# Staphylococcus aureus UPF0340 protein SAOUHSC_02355 (SAOUHSC_02355) [Q2FWE4]

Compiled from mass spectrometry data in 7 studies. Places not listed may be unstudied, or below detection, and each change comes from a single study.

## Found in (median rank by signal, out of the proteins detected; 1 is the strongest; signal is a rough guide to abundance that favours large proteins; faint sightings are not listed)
- cultured cells [no. 700 of 1600 (4 studies, 570 to 960)]

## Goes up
- Staphylococcus aureus NCTC8325 cultures in Mueller-Hinton broth; stationary phase vs exponential phase: 4.5-fold (n=4)
- ciprofloxacin-sensitive Staphylococcus aureus (strain NCTC 8325 background); A549 cell infection environment vs TSB medium: 1.9-fold (n=3)

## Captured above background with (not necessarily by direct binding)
- streptavidin pull-downs of desthiobiotin-clicked proteins from Staphylococcus aureus NCTC 8325 cells; iBynePOX probe pull-down vs DMSO control pull-down: 2.5-fold (n=3)